== Proteome changes in human KKU-100 cholangiocarcinoma cells after 72 h of 25 µM rosiglitazone ==

Rosiglitazone is a thiazolidinedione antidiabetic drug that activates the nuclear receptor PPARγ. It is being studied as a possible repurposed anticancer agent. KKU-100 cholangiocarcinoma cells were exposed to a low dose of the drug for three days and compared with untreated cells by label-free proteomics. This concentration is well above levels reached in patients, and the study found that the drug's cell-killing effect did not depend on PPARγ.

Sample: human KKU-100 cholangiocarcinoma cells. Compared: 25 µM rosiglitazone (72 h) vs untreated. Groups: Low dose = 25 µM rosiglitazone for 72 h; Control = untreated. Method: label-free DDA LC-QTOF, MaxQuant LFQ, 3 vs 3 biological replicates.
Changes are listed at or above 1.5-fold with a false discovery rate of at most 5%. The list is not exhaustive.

Of 127 proteins tested, 7 were higher and 1 lower in “Low dose” than in “Control”.

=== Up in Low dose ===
- Aldo-keto reductase family 1 member C1 (AKR1C1/AKR1C3); 5.4×, 3/3 agree
- Heat shock protein HSP 90-beta (HSP90AB1); 3.9×, 3/3 agree
- Aldo-keto reductase family 1 member B1 (AKR1B1); 2.1×, 3/3 agree
- Acetyl-CoA acetyltransferase, mitochondrial (ACAT1); 1.7×, 3/3 agree
- 60 kDa heat shock protein, mitochondrial (HSPD1); 1.7×, 3/3 agree
- 6-phosphogluconate dehydrogenase, decarboxylating (PGD); 1.7×, 3/3 agree
- Peroxiredoxin-6 (PRDX6); 1.6×, 3/3 agree

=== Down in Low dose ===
- Thymosin beta-4 (TMSB4X); 1.7×, 3/3 agree

The proteins that rise include aldo-keto reductases (AKR1C1/AKR1C3, which could not be distinguished, and AKR1B1), 6-phosphogluconate dehydrogenase, peroxiredoxin-6 and the chaperones HSP90-beta and HSP60. Several of these are enzymes commonly induced by oxidative or electrophilic stress. Coverage was limited to about five hundred abundant proteins, so many responses are likely missed.